Golgi-associated RAB2B interactor protein 3 (Garin3), Mus musculus

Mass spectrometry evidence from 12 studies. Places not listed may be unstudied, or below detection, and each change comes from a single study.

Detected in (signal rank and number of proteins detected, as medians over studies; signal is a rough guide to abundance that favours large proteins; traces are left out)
sperm; #200 of 4200 (3 studies, 140 to 430)
testis; #1100 of 5500 (4 studies, 800 to 1300)
epididymal white adipose tissue; #2700 of 4400 (1 study)
round spermatids; #3500 of 6100 (2 studies, 2600 to 4400)

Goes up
round spermatids vs late diplotene spermatocytes — sorted male germ cells from mouse testis — quantified only in Round spermatids (n=3)
zygotene vs leptotene spermatocytes — sorted male germ cells from mouse testis — quantified only in Zygotene (n=3)

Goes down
Tmem232 knockout vs wild type — sperm from the cauda epididymis of 8-week-old male mice — 2.3-fold (n=3)
Mov10l1 conditional knockout vs littermate control — testes of adult mice — 16-fold (n=5)
NHWD870 (4 mg/kg, 3 weeks) vs untreated — testis of six-week-old male C57 mice — 1.8-fold (n=3)